Complement C5 (C5) in Gallus gallus

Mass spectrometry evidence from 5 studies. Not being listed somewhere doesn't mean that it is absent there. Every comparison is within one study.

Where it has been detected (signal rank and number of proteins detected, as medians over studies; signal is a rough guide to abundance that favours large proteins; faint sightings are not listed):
blood plasma  rank 66 of 410 (2 studies, 58 to 74)
egg yolk  rank 60 of 110 (1 study)
liver  rank 2600 of 5300 (1 study)

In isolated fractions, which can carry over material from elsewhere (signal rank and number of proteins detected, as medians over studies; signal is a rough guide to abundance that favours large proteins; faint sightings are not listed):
egg yolk, extracellular vesicles  rank 44 of 490 (1 study)